# Ifitm1 – Interferon-induced transmembrane protein 1, Mus musculus

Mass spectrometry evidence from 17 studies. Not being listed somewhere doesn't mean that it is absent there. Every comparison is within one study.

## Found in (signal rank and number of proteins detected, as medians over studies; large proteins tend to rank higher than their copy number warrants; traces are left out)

  monocytic MDSCs — rank 490 of 1900 (1 study)
  cytotoxic T cells — rank 1500 of 6400 (4 studies, 780 to 2000)
  spinal cord macrophages — rank 2200 of 8400 (1 study)
  anterior presomitic mesoderm — rank 3400 of 7500 (1 study)
  somites — rank 3600 of 7500 (1 study)
  pluripotent stem cells — rank 3800 of 7000 (1 study)
  posterior presomitic mesoderm — rank 4000 of 7400 (1 study)
  spleen — rank 4900 of 8600 (2 studies, 4000 to 5700)

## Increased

  Dot1l knockout vs wild type, in mouse CD8 T cells activated and expanded in culture for 8 days: 4.6× (n=4)
  SGC-0946 vs DMSO, in mouse CD8 T cells activated and expanded in culture for 8 days: 3.4× (n=4)
  DSS colitis day 10 vs healthy, in decellularized extracellular matrix of colon from mice: 2.2× (n=5)
  CCDC134 knockout vs control sgRen, in Hoxb8-immortalized myeloid progenitors from C57BL/6 mice differentiated into macrophages in culture: 2.3× (n=4)
  C26 tumour-bearing cachexia vs PBS control, both vehicle-treated, in liver of adult male CD2F1 mice: 3.3× (n=4)
  monocytic MDSC vs TAM, in purified monocytic myeloid-derived suppressor cells differentiated ex vivo from bone marrow of C57BL/6 mice vs ex vivo differentiated bone marrow-derived myeloid cells of C57BL/6 mice cultured in B16F0-MCSF conditioned medium: 22× (n=3)

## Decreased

  FOXK1 overexpression vs empty vector, both activated with CD3/CD28 for 48 h, in primary CD4+ T cells from mice transduced with a Foxk1 vector vs primary CD4+ T cells from mice transduced with an empty vector: 1.7× (n=4)
  Usp30 knockout vs wild type, IL-2 maintained, in in vitro activated cytotoxic T lymphocytes from mouse, maintained in IL-2: 3.7× (n=4)
  Usp30 knockout vs wild type, both restimulated with anti-CD3 for 4.5 h, in in vitro activated cytotoxic T lymphocytes from mouse, maintained in IL-2: 3× (n=4)
  Usp30 knockout vs wild type, both restimulated with anti-CD3 for 4.5 h plus cycloheximide, in in vitro activated cytotoxic T lymphocytes from mouse, maintained in IL-2: 3.3× (n=4)
  epiblast-like cells (48 h differentiation) vs naive embryonic stem cells, both wild type, in epiblast-like cells differentiated for 48 h from mouse J1 embryonic stem cells vs naive mouse J1 embryonic stem cells cultured in 2i/LIF: 5.4× (n=3)
  corneal abrasion (18 h) vs basal, in Pax6+/+ mice, in tears of adult female mice: 1.6× (n=5)
  corneal abrasion (18 h) vs basal, in Pax6+/- mutant mice, in tears of adult female mice: 2.1× (n=5)